Fas-binding factor 1 (Fbf1) in Mus musculus

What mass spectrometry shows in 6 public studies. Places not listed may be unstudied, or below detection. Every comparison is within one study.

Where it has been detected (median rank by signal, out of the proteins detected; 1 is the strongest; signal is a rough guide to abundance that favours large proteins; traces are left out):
- NIH-3T3 cells: #2500 of 5700 (1 study)
- lung: #4200 of 6300 (1 study)

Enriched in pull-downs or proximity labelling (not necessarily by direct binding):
- APEX2-CDK3 proximity labeling vs control AAV, in biotin-phenol proximity-labeled streptavidin pull-downs from AAV-infected primary mouse cortical neurons: quantified only in APEX2-CDK3 (n=3)
- Homer1 intrabody-TurboID vs control TurboID, in biotinylated proteins captured from hippocampal CA1 pyramidal neurons of mice: 9.4× (n=4)

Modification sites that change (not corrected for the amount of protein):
- S216 phosphorylation (A2A870): insulin (100 nM, 10 min) vs no insulin, in control cells, in mouse 3T3-L1 adipocytes differentiated in culture: 2.7× higher (n=6)
- S216 phosphorylation (A2A870): insulin (100 nM, 10 min) vs no insulin, in dexamethasone-treated cells, in mouse 3T3-L1 adipocytes differentiated in culture: 2.9× higher (n=4)
- S216 phosphorylation (A2A870): insulin (100 nM, 10 min) vs no insulin, in MPQ-treated cells, in mouse 3T3-L1 adipocytes differentiated in culture: 4.2× higher (n=4)
- S216 phosphorylation (A2A870): chronic insulin vs untreated, both insulin-stimulated, in mouse 3T3-L1 adipocytes differentiated in culture: 2× lower (n=4)
- S60 phosphorylation (A2A870): 32 °C vs 37 °C, both in 350 mOsm/l medium, in quiescent primary lung fibroblasts from mice, grown to confluence in culture: 1.6× lower (n=2)